Proteome of wild-type Streptococcus pyogenes SF370 in mid-logarithmic growth (1 to 442 of 1326)

Wild-type Streptococcus pyogenes strain SF370, an M1 serotype group A streptococcus, was grown in rich THY broth to mid-logarithmic phase. Whole-cell lysates were analysed by label-free data-independent proteomics. This strain served as the reference in a study of YebC, a widely conserved protein that helps ribosomes translate proline-rich stretches.

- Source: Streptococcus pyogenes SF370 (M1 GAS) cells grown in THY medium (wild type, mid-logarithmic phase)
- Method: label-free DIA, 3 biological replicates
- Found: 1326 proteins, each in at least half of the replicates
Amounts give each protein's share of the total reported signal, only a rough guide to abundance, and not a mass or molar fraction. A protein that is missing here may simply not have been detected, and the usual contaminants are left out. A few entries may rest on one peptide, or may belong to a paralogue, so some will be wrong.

| rank | gene | name | share (ppm) |
| --- | --- | --- | --- |
| 1 | rpsT | Small ribosomal subunit protein bS20 | 40000 |
| 2 | gap | Glyceraldehyde-3-phosphate dehydrogenase | 29000 |
| 3 | rpmA | Large ribosomal subunit protein bL27 | 18000 |
| 4 | ptsH |  | 17000 |
| 5 | rpsP | Small ribosomal subunit protein bS16 | 17000 |
| 6 | manM |  | 14000 |
| 7 | rplN | Large ribosomal subunit protein uL14 | 13000 |
| 8 | rpsK | Small ribosomal subunit protein uS11 | 13000 |
| 9 | pgk | Phosphoglycerate kinase | 12000 |
| 10 | ldh | L-lactate dehydrogenase | 11000 |
| 11 | eno | Enolase | 11000 |
| 12 | frr | Ribosome-recycling factor | 11000 |
| 13 | rpmD | Large ribosomal subunit protein uL30 | 9700 |
| 14 | fba | Fructose-bisphosphate aldolase | 9600 |
| 15 | groES | Co-chaperonin GroES | 9300 |
| 16 | rpmG3 | Large ribosomal subunit protein bL33C | 8800 |
| 17 | pyk |  | 8400 |
| 18 | gapN |  | 8400 |
| 19 | rplD | Large ribosomal subunit protein uL4 | 8400 |
| 20 | gpmA | 2,3-bisphosphoglycerate-dependent phosphoglycerate mutase | 8300 |
| 21 | rpmG2 | Large ribosomal subunit protein bL33B | 8100 |
| 22 | SPy_1260 | Stress response regulator gls24 homolog | 7200 |
| 23 | SPy_0913 | Ribosomal protein S1-like DNA-binding protein | 7200 |
| 24 | rpsO | Small ribosomal subunit protein uS15 | 7100 |
| 25 | rpmF | Large ribosomal subunit protein bL32 | 7000 |
| 26 | gloA |  | 6700 |
| 27 | rplF | Large ribosomal subunit protein uL6 | 6500 |
| 28 | efp | Elongation factor P | 6500 |
| 29 | rpsD | Small ribosomal subunit protein uS4 | 6400 |
| 30 | SPy_0919 | DUF3042 domain-containing protein | 6200 |
| 31 | fus | Elongation factor G | 6000 |
| 32 | hup | DNA-binding protein HU | 6000 |
| 33 | dnaK | Chaperone protein DnaK | 5700 |
| 34 | rpsC | Small ribosomal subunit protein uS3 | 5300 |
| 35 | rplB | Large ribosomal subunit protein uL2 | 5100 |
| 36 | tuf | Elongation factor Tu | 5000 |
| 37 | rplX | Large ribosomal subunit protein uL24 | 5000 |
| 38 | SPy_1228 | Lipoprotein | 4600 |
| 39 | rpsR | Small ribosomal subunit protein bS18 | 4600 |
| 40 | rplE | Large ribosomal subunit protein uL5 | 4600 |
| 41 | rpsE | Small ribosomal subunit protein uS5 | 4500 |
| 42 | divIVAS |  | 4500 |
| 43 | atpA | ATP synthase subunit alpha | 4400 |
| 44 | tpiA | Triosephosphate isomerase | 4400 |
| 45 | rplV | Large ribosomal subunit protein uL22 | 4300 |
| 46 | pgi | Glucose-6-phosphate isomerase | 4300 |
| 47 | rplM |  | 4300 |
| 48 | rpsB | Small ribosomal subunit protein uS2 | 4100 |
| 49 | ahpC |  | 4100 |
| 50 | rplJ | Large ribosomal subunit protein uL10 | 4000 |
| 51 | nox |  | 3900 |
| 52 | rplO | Large ribosomal subunit protein uL15 | 3900 |
| 53 | rplP | Large ribosomal subunit protein uL16 | 3900 |
| 54 | ppaC | Probable manganese-dependent inorganic pyrophosphatase | 3800 |
| 55 | SPy_1828 | Integral membrane protein | 3800 |
| 56 | SPy_0317 | Solute-binding protein family 3/N-terminal domain-containing protein | 3700 |
| 57 | acoL |  | 3500 |
| 58 | rplW | Large ribosomal subunit protein uL23 | 3400 |
| 59 | fabZ | 3-hydroxyacyl-[acyl-carrier-protein] dehydratase FabZ | 3300 |
| 60 | SPy_1686 | PepSY domain-containing protein | 3200 |
| 61 | speB | Streptopain | 3200 |
| 62 | rpmC | Large ribosomal subunit protein uL29 | 3000 |
| 63 | rpoA | DNA-directed RNA polymerase subunit alpha | 3000 |
| 64 | sodA | Superoxide dismutase [Mn] | 3000 |
| 65 | argS | Arginine--tRNA ligase | 3000 |
| 66 | acpP.2 |  | 2900 |
| 67 | tsf | Elongation factor Ts | 2900 |
| 68 | guaB | Inosine-5'-monophosphate dehydrogenase | 2900 |
| 69 | SPy_1780 | UspA domain-containing protein | 2900 |
| 70 | rpsJ | Small ribosomal subunit protein uS10 | 2800 |
| 71 | cysM |  | 2800 |
| 72 | htrA |  | 2800 |
| 73 | manL |  | 2800 |
| 74 | metK | S-adenosylmethionine synthase | 2800 |
| 75 | nusA |  | 2800 |
| 76 | acoB |  | 2600 |
| 77 | rplK | Large ribosomal subunit protein uL11 | 2600 |
| 78 | rpsQ | Small ribosomal subunit protein uS17 | 2600 |
| 79 | fabF |  | 2500 |
| 80 | rpmE2 | Large ribosomal subunit protein bL31B | 2500 |
| 81 | prs1 | Ribose-phosphate pyrophosphokinase 1 | 2500 |
| 82 | pfkA | ATP-dependent 6-phosphofructokinase | 2500 |
| 83 | greA | Transcription elongation factor GreA | 2400 |
| 84 | mscL |  | 2400 |
| 85 | cadD |  | 2400 |
| 86 | rpsG | Small ribosomal subunit protein uS7 | 2400 |
| 87 | SPy_0248 |  | 2400 |
| 88 | groEL | Chaperonin GroEL | 2300 |
| 89 | proS | Proline--tRNA ligase | 2300 |
| 90 | glpF.2 |  | 2300 |
| 91 | pgmA |  | 2200 |
| 92 | SPy_1653 | Nicotinate phosphoribosyltransferase | 2100 |
| 93 | rpmI | Large ribosomal subunit protein bL35 | 2000 |
| 94 | SPy_1157 | Uncharacterized protein | 2000 |
| 95 | tig | Trigger factor | 2000 |
| 96 | ftsA |  | 2000 |
| 97 | tkt |  | 2000 |
| 98 | SPy_0855 | Fructose-specific enzyme II, PTS system BC component | 1900 |
| 99 | ftsY |  | 1900 |
| 100 | pstI |  | 1900 |
| 101 | SPy_0128 | Pilin | 1900 |
| 102 | SPy_0163 | ABC transporter (Lipoprotein) | 1900 |
| 103 | SPy_0502 | Protein-export membrane protein SecG | 1900 |
| 104 | cmk | Cytidylate kinase | 1900 |
| 105 | bcaT |  | 1900 |
| 106 | norA |  | 1900 |
| 107 | SPy_0507 | Permease | 1900 |
| 108 | glmS | Glutamine--fructose-6-phosphate aminotransferase [isomerizing] | 1800 |
| 109 | gpsA | Glycerol-3-phosphate dehydrogenase [NAD(P)+] | 1800 |
| 110 | ftsZ |  | 1800 |
| 111 | rplA | Large ribosomal subunit protein uL1 | 1700 |
| 112 | SPy_1121 | Cysteine desulfurase | 1700 |
| 113 | recA | Protein RecA | 1700 |
| 114 | cpsFP |  | 1700 |
| 115 | SPy_0006 |  | 1700 |
| 116 | fabK |  | 1700 |
| 117 | pfl |  | 1600 |
| 118 | ssb3 | Single-stranded DNA-binding protein | 1600 |
| 119 | SPy_1865 | Regulator of chromosome segregation-like C-terminal domain-containing protein | 1600 |
| 120 | glmU | Bifunctional protein GlmU | 1600 |
| 121 | atpD | ATP synthase subunit beta | 1600 |
| 122 | SPy_1820 | Gls24 family general stress protein | 1600 |
| 123 | cpsFQ |  | 1500 |
| 124 | serS | Serine--tRNA ligase | 1500 |
| 125 | rpsS | Small ribosomal subunit protein uS19 | 1500 |
| 126 | cysS | Cysteine--tRNA ligase | 1500 |
| 127 | SPy_2033 | Uncharacterized protein | 1500 |
| 128 | prsA1 | Foldase protein PrsA 1 | 1500 |
| 129 | glyQ | Glycine--tRNA ligase alpha subunit | 1500 |
| 130 | trx |  | 1500 |
| 131 | arcB | Ornithine carbamoyltransferase, catabolic | 1500 |
| 132 | SPy_1033 | lipoate--protein ligase | 1500 |
| 133 | SPy_0019 | Secreted protein | 1500 |
| 134 | rplS | Large ribosomal subunit protein bL19 | 1500 |
| 135 | rpoZ | DNA-directed RNA polymerase subunit omega | 1400 |
| 136 | engB | Probable GTP-binding protein EngB | 1400 |
| 137 | dltC | D-alanyl carrier protein | 1400 |
| 138 | clpX | ATP-dependent Clp protease ATP-binding subunit ClpX | 1400 |
| 139 | mtsC |  | 1400 |
| 140 | infA | Translation initiation factor IF-1 | 1400 |
| 141 | arcA | Arginine deiminase | 1400 |
| 142 | spi |  | 1400 |
| 143 | SPy_1070 | Dipeptidase | 1400 |
| 144 | rpsH | Small ribosomal subunit protein uS8 | 1400 |
| 145 | ezrA | Septation ring formation regulator EzrA | 1400 |
| 146 | glnA |  | 1400 |
| 147 | SPy_0374 | Phosphatidic acid phosphatase type 2/haloperoxidase domain-containing protein | 1400 |
| 148 | purA | Adenylosuccinate synthetase | 1400 |
| 149 | udk | Uridine kinase | 1300 |
| 150 | gltX | Glutamate--tRNA ligase | 1300 |
| 151 | codY | Global transcriptional regulator CodY | 1300 |
| 152 | pstB1 | Phosphate import ATP-binding protein PstB 1 | 1300 |
| 153 | ileS | Isoleucine--tRNA ligase | 1300 |
| 154 | SPy_1276 | Amino acid ABC transporter (Permease protein) | 1300 |
| 155 | fabD |  | 1300 |
| 156 | gpsB | Cell cycle protein GpsB | 1300 |
| 157 | SPy_2210 | ABC transporter, ATP-binding protein | 1300 |
| 158 | sdhB |  | 1300 |
| 159 | adhA |  | 1200 |
| 160 | SPy_0836 | Uncharacterized protein | 1200 |
| 161 | glcK |  | 1200 |
| 162 | SPy_1936 | DegV domain-containing protein SPy_1936/M5005_Spy1650 | 1200 |
| 163 | punA |  | 1200 |
| 164 | prs2 | Putative ribose-phosphate pyrophosphokinase 2 | 1200 |
| 165 | SPy_0508 | Permease | 1200 |
| 166 | SPy_1508 | Cytoplasmic protein | 1200 |
| 167 | SPy_0903 | ABC transporter (Binding protein) | 1200 |
| 168 | SPy_1511 | Uncharacterized protein | 1200 |
| 169 | SPy_2181 | CAAX amino protease family protein | 1200 |
| 170 | lppC |  | 1200 |
| 171 | SPy_1262 | Stress response regulator gls24 homolog | 1200 |
| 172 | glyS | Glycine--tRNA ligase beta subunit | 1200 |
| 173 | upp | Uracil phosphoribosyltransferase | 1200 |
| 174 | SPy_1069 | NADH dehydrogenase | 1100 |
| 175 | SPy_1736 | Permease | 1100 |
| 176 | SPy_0326 | RCK N-terminal domain-containing protein | 1100 |
| 177 | SPy_0316 | Probable transcriptional regulatory protein SPy_0316/M5005_Spy0269 | 1100 |
| 178 | rplU | Large ribosomal subunit protein bL21 | 1100 |
| 179 | SPy_0588 | Gas vesicle protein | 1100 |
| 180 | trhO | tRNA uridine(34) hydroxylase | 1100 |
| 181 | gatA | Glutamyl-tRNA(Gln) amidotransferase subunit A | 1100 |
| 182 | nox1 |  | 1100 |
| 183 | prsA2 | Foldase protein PrsA 2 | 1100 |
| 184 | SPy_1571 | Uncharacterized protein | 1100 |
| 185 | SPy_1963 | Putative zinc metalloprotease SPy_1963/M5005_Spy1674 | 1100 |
| 186 | folB | Dihydroneopterin aldolase | 1100 |
| 187 | ackA | Acetate kinase | 1100 |
| 188 | SPy_1851 | C3-degrading proteinase | 1100 |
| 189 | nrdR | Transcriptional repressor NrdR | 1100 |
| 190 | pepC |  | 1100 |
| 191 | SPy_1286 | ABC transporter (ATP-binding protein) | 1100 |
| 192 | SPy_1687 | UPF0291 protein SPy_1687/M5005_Spy1383 | 1100 |
| 193 | SPy_1139 | Probable tautomerase SPy_1139/M5005_Spy0861 | 1000 |
| 194 | SPy_1885 | DhaL domain-containing protein | 1000 |
| 195 | pta |  | 1000 |
| 196 | pepF |  | 1000 |
| 197 | acoC |  | 1000 |
| 198 | asnS | Asparagine--tRNA ligase | 1000 |
| 199 | ftsH |  | 1000 |
| 200 | fabG |  | 1000 |
| 201 | pppL |  | 990 |
| 202 | SPy_0646 | Metallo-beta-lactamase domain-containing protein | 990 |
| 203 | nrdE.2 |  | 980 |
| 204 | SPy_1621 | Two-component response regulator | 980 |
| 205 | rplR | Large ribosomal subunit protein uL18 | 970 |
| 206 | guaA | GMP synthase [glutamine-hydrolyzing] | 970 |
| 207 | gatB | Aspartyl/glutamyl-tRNA(Asn/Gln) amidotransferase subunit B | 970 |
| 208 | arcC |  | 960 |
| 209 | SPy_1012 | TPR-repeat-containing protein | 960 |
| 210 | map |  | 950 |
| 211 | SPy_0580 | S1 motif domain-containing protein | 930 |
| 212 | ddl | D-alanine--D-alanine ligase | 930 |
| 213 | glmM | Phosphoglucosamine mutase | 930 |
| 214 | SPy_1588 | Two-component sensor histidine kinase | 920 |
| 215 | SPy_0512 | NAD(P)H-flavin oxidoreductase | 920 |
| 216 | SPy_1779 | alanine transaminase | 900 |
| 217 | pstS |  | 900 |
| 218 | SPy_0721 | Flavodoxin | 900 |
| 219 | nadE | NH(3)-dependent NAD(+) synthetase | 890 |
| 220 | pepN |  | 890 |
| 221 | lplA |  | 880 |
| 222 | prfB |  | 870 |
| 223 | gmk | Guanylate kinase | 870 |
| 224 | rpoB | DNA-directed RNA polymerase subunit beta | 870 |
| 225 | SPy_0407 | Uncharacterized protein | 860 |
| 226 | sdhA |  | 850 |
| 227 | pbp1A |  | 850 |
| 228 | phaB |  | 840 |
| 229 | rnc | Ribonuclease 3 | 840 |
| 230 | SPy_0457 | Peptidyl-prolyl cis-trans isomerase | 840 |
| 231 | deaD |  | 830 |
| 232 | pyrG | CTP synthase | 830 |
| 233 | SPy_0942 | DUF4393 domain-containing protein | 820 |
| 234 | SPy_1058 | Phosphotransferase system (PTS), enzyme II component B | 820 |
| 235 | purR |  | 820 |
| 236 | SPy_1613 |  | 820 |
| 237 | pepO |  | 820 |
| 238 | SPy_1697 | Uncharacterized protein | 810 |
| 239 | cbf |  | 810 |
| 240 | ecfA2 | Energy-coupling factor transporter ATP-binding protein EcfA2 | 810 |
| 241 | nusG | Transcription termination/antitermination protein NusG | 800 |
| 242 | rpoC | DNA-directed RNA polymerase subunit beta' | 800 |
| 243 | pepQ |  | 800 |
| 244 | ftsX |  | 800 |
| 245 | SPy_0346 | Arylalkylamine n-acetyltransferase | 800 |
| 246 | mapZ |  | 800 |
| 247 | nrdF.2 |  | 800 |
| 248 | acoA |  | 790 |
| 249 | SPy_1884 | Eukaryotic hypersensitive-induced response-like protein | 790 |
| 250 | SPy_1789 | Uncharacterized protein | 790 |
| 251 | bsaA |  | 780 |
| 252 | dltA | D-alanine--D-alanyl carrier protein ligase | 770 |
| 253 | accB |  | 770 |
| 254 | SPy_1827 | Divalent cation transport protein | 760 |
| 255 | dyr |  | 760 |
| 256 | SPy_0560 | ATP-grasp domain-containing protein | 760 |
| 257 | thyA | Thymidylate synthase | 760 |
| 258 | trpS | Tryptophan--tRNA ligase | 760 |
| 259 | fabH | Beta-ketoacyl-[acyl-carrier-protein] synthase III | 760 |
| 260 | SPy_2193 |  | 760 |
| 261 | xpt | Xanthine phosphoribosyltransferase | 750 |
| 262 | murA1 | UDP-N-acetylglucosamine 1-carboxyvinyltransferase 1 | 740 |
| 263 | rpsL | Small ribosomal subunit protein uS12 | 740 |
| 264 | infC | Translation initiation factor IF-3 | 730 |
| 265 | SPy_2060 | Translation initiation inhibitor | 730 |
| 266 | alaS | Alanine--tRNA ligase | 730 |
| 267 | SPy_1316 | ABC transporter (ATP-binding protein) | 730 |
| 268 | apt | Adenine phosphoribosyltransferase | 730 |
| 269 | rpmJ | Large ribosomal subunit protein bL36 | 730 |
| 270 | pheS | Phenylalanine--tRNA ligase alpha subunit | 730 |
| 271 | SPy_0815 | TBC1 domain family member 8B | 730 |
| 272 | SPy_1155 | VOC domain-containing protein | 720 |
| 273 | SPy_0009 |  | 720 |
| 274 | SPy_1275 | Amino acid ABC transporter (ATP-binding protein) | 720 |
| 275 | rplT | Large ribosomal subunit protein bL20 | 720 |
| 276 | SPy_1308 | Esterase | 720 |
| 277 | pmi |  | 710 |
| 278 | SPy_0771 | DUF1722 domain-containing protein | 710 |
| 279 | deoD2 |  | 710 |
| 280 | aspS | Aspartate--tRNA ligase | 700 |
| 281 | SPy_1731 | Uncharacterized protein | 700 |
| 282 | pstC |  | 700 |
| 283 | ung | Uracil-DNA glycosylase | 700 |
| 284 | rplI | Large ribosomal subunit protein bL9 | 690 |
| 285 | manN |  | 680 |
| 286 | rplC | Large ribosomal subunit protein uL3 | 680 |
| 287 | deoB | Phosphopentomutase | 670 |
| 288 | atpG | ATP synthase gamma chain | 670 |
| 289 | rplL | Large ribosomal subunit protein bL12 | 670 |
| 290 | rpsM | Small ribosomal subunit protein uS13 | 670 |
| 291 | SPy_0287 | Fe-S cluster assembly protein SufD | 660 |
| 292 | pheT | Phenylalanine--tRNA ligase beta subunit | 660 |
| 293 | mtsA | Iron ABC transporter substrate-binding lipoprotein MtsA | 650 |
| 294 | SPy_1044 | Integral membrane protein | 650 |
| 295 | mvaS.2 |  | 650 |
| 296 | hslO | 33 kDa chaperonin | 650 |
| 297 | SPy_0912 | Branched-chain amino acid aminotransferase | 650 |
| 298 | coaD | Phosphopantetheine adenylyltransferase | 640 |
| 299 | murC | UDP-N-acetylmuramate--L-alanine ligase | 640 |
| 300 | SPy_1897 | Mechanosensitive ion channel | 640 |
| 301 | nusB | Transcription antitermination protein NusB | 640 |
| 302 | SPy_1734 | N-acetyltransferase domain-containing protein | 640 |
| 303 | SPy_0930 | Uncharacterized protein | 630 |
| 304 | rgpG |  | 630 |
| 305 | SPy_0319 | Lipoprotein | 630 |
| 306 | valS | Valine--tRNA ligase | 630 |
| 307 | nrdH |  | 630 |
| 308 | pepA |  | 620 |
| 309 | SPy_1735 | tRNA threonylcarbamoyladenosine biosynthesis protein TsaE | 620 |
| 310 | SPy_1625 | Serine/threonine-protein kinase StkP | 620 |
| 311 | dnaJ | Chaperone protein DnaJ | 620 |
| 312 | pepP |  | 620 |
| 313 | SPy_1036 |  | 620 |
| 314 | udp |  | 620 |
| 315 | apbA | 2-dehydropantoate 2-reductase | 610 |
| 316 | emm1 |  | 610 |
| 317 | rpe |  | 610 |
| 318 | atpC | ATP synthase epsilon chain | 610 |
| 319 | SPy_0783 | MIP18 family-like domain-containing protein | 610 |
| 320 | rmlD |  | 600 |
| 321 | hasC2 | UTP--glucose-1-phosphate uridylyltransferase 2 | 600 |
| 322 | atpF | ATP synthase subunit b | 600 |
| 323 | SPy_1315 | ABC transmembrane type-1 domain-containing protein | 600 |
| 324 | SPy_1020 |  | 600 |
| 325 | SPy_1226 | Sugar ABC transporter (Permease protein) | 600 |
| 326 | def | Peptide deformylase | 600 |
| 327 | SPy_1640 | Oxidoreductase | 590 |
| 328 | deoC | Deoxyribose-phosphate aldolase | 590 |
| 329 | SPy_0446 | Foldase | 590 |
| 330 | murD | UDP-N-acetylmuramoylalanine--D-glutamate ligase | 590 |
| 331 | spx | Global transcriptional regulator Spx | 590 |
| 332 | pacL |  | 590 |
| 333 | SPy_0604 | Transcobalamin-like C-terminal domain-containing protein | 590 |
| 334 | SPy_0567 | Hydrolase | 580 |
| 335 | glyA | Serine hydroxymethyltransferase | 580 |
| 336 | rpoE | Probable DNA-directed RNA polymerase subunit delta | 580 |
| 337 | rimM | Ribosome maturation factor RimM | 580 |
| 338 | SPy_1343 | UPF0371 protein SPy_1343/M5005_Spy1095 | 570 |
| 339 | SPy_0288 | Cysteine desulfurase | 570 |
| 340 | rbfA | Ribosome-binding factor A | 570 |
| 341 | SPy_1938 | tRNA/rRNA methyltransferase | 570 |
| 342 | SPy_0637 | Sugar-phosphate isomerase | 570 |
| 343 | SPy_1695 | PhoU domain-containing protein | 570 |
| 344 | SPy_0309 | bis(5'-nucleosyl)-tetraphosphatase (symmetrical) | 570 |
| 345 | accC |  | 560 |
| 346 | der | GTPase Der | 560 |
| 347 | speC | Exotoxin type C | 550 |
| 348 | pgsA |  | 550 |
| 349 | SPy_0590 | Protease | 550 |
| 350 | SPy_1729 | ABC transporter (ATP-binding protein) | 550 |
| 351 | nrdD |  | 550 |
| 352 | msmK |  | 550 |
| 353 | tyrS | Tyrosine--tRNA ligase | 540 |
| 354 | clpE |  | 540 |
| 355 | pepX | Xaa-Pro dipeptidyl-peptidase | 540 |
| 356 | birA |  | 540 |
| 357 | phoU |  | 540 |
| 358 | SPy_1294 | Maltose/maltodextrin-binding protein | 540 |
| 359 | secY |  | 540 |
| 360 | pnp | Polyribonucleotide nucleotidyltransferase | 540 |
| 361 | SPy_1037 | YbbR-like domain-containing protein | 540 |
| 362 | SPy_1344 | Thioesterase domain-containing protein | 530 |
| 363 | leuS | Leucine--tRNA ligase | 530 |
| 364 | tmk | Thymidylate kinase | 530 |
| 365 | adcC |  | 530 |
| 366 | era | GTPase Era | 520 |
| 367 | SPy_1217 | Glycine cleavage system H protein | 520 |
| 368 | dpr |  | 520 |
| 369 | SPy_0208 | Metallo-beta-lactamase domain-containing protein | 520 |
| 370 | mnmG | tRNA uridine 5-carboxymethylaminomethyl modification enzyme MnmG | 520 |
| 371 | prmA | Ribosomal protein L11 methyltransferase | 520 |
| 372 | SPy_1125 | GTP pyrophosphokinase | 520 |
| 373 | aspC |  | 520 |
| 374 | prfA | Peptide chain release factor 1 | 520 |
| 375 | pyrR | Bifunctional protein PyrR | 510 |
| 376 | SPy_0944 | Uncharacterized protein | 510 |
| 377 | rpsF | Small ribosomal subunit protein bS6 | 510 |
| 378 | oppF | Oligopeptide transport ATP-binding protein OppF | 510 |
| 379 | dfp |  | 510 |
| 380 | SPy_1551 | B3/B4 tRNA-binding domain-containing protein | 500 |
| 381 | SPy_0720 | Uncharacterized protein | 500 |
| 382 | pepB |  | 500 |
| 383 | SPy_0444 | Nudix hydrolase domain-containing protein | 500 |
| 384 | thrS | Threonine--tRNA ligase | 500 |
| 385 | lysS | Lysine--tRNA ligase | 500 |
| 386 | queA | S-adenosylmethionine:tRNA ribosyltransferase-isomerase | 500 |
| 387 | srtR |  | 500 |
| 388 | purD | Phosphoribosylamine--glycine ligase | 490 |
| 389 | rsmG | Ribosomal RNA small subunit methyltransferase G | 490 |
| 390 | metG | Methionine--tRNA ligase | 490 |
| 391 | mtsB |  | 490 |
| 392 | carA | Carbamoyl phosphate synthase small chain | 480 |
| 393 | cpsFO |  | 480 |
| 394 | SPy_0265 | Thiamine diphosphokinase | 480 |
| 395 | aroB | 3-dehydroquinate synthase | 480 |
| 396 | lemA |  | 480 |
| 397 | purB |  | 470 |
| 398 | pepDA | Probable dipeptidase A | 470 |
| 399 | SPy_0794 | Glycosyl transferase | 470 |
| 400 | SPy_0931 | GTP cyclohydrolase 1 type 2 homolog | 470 |
| 401 | SPy_1211 | ATP-cone domain-containing protein | 470 |
| 402 | pth | Peptidyl-tRNA hydrolase | 470 |
| 403 | folE | GTP cyclohydrolase 1 | 460 |
| 404 | atpB | ATP synthase subunit a | 460 |
| 405 | fruB |  | 460 |
| 406 | SPy_1527 |  | 460 |
| 407 | SPy_1215 | Deacetylase sirtuin-type domain-containing protein | 460 |
| 408 | purC | Phosphoribosylaminoimidazole-succinocarboxamide synthase | 460 |
| 409 | vicR |  | 460 |
| 410 | SPy_1146 | Phosphoenolpyruvate carboxylase | 460 |
| 411 | dnaN |  | 460 |
| 412 | SPy_1043 | Uncharacterized protein | 450 |
| 413 | aroD | 3-dehydroquinate dehydratase | 450 |
| 414 | SPy_1542 | Xaa-His dipeptidase | 450 |
| 415 | murA2 | UDP-N-acetylglucosamine 1-carboxyvinyltransferase 2 | 450 |
| 416 | rpoD |  | 450 |
| 417 | proA | Gamma-glutamyl phosphate reductase | 450 |
| 418 | SPy_2058 | Preprotein translocase subunit SecE | 450 |
| 419 | gyrB | DNA gyrase subunit B | 440 |
| 420 | rny | Ribonuclease Y | 440 |
| 421 | atpE |  | 440 |
| 422 | SPy_0352 | acylphosphatase | 440 |
| 423 | fni | Isopentenyl-diphosphate delta-isomerase | 440 |
| 424 | pepT | Peptidase T | 440 |
| 425 | obg | GTPase Obg | 440 |
| 426 | SPy_2045 | Protein low temperature requirement C | 440 |
| 427 | SPy_1700 | Uncharacterized protein | 430 |
| 428 | SPy_0640 | Beta-phosphoglucomutase | 430 |
| 429 | rofA |  | 430 |
| 430 | polA |  | 420 |
| 431 | dpfB |  | 420 |
| 432 | rgpAc |  | 420 |
| 433 | murN |  | 420 |
| 434 | clpL |  | 420 |
| 435 | dppC |  | 420 |
| 436 | carB | Carbamoyl phosphate synthase large chain | 420 |
| 437 | yidC1 | Membrane protein insertase YidC 1 | 420 |
| 438 | SPy_0591 | Protease | 420 |
| 439 | SPy_0364 | CBS domain-containing protein | 410 |
| 440 | pfs |  | 410 |
| 441 | SPy_2114 | UPF0297 protein SPy_2114/M5005_Spy1797 | 410 |
| 442 | pyrE | Orotate phosphoribosyltransferase | 410 |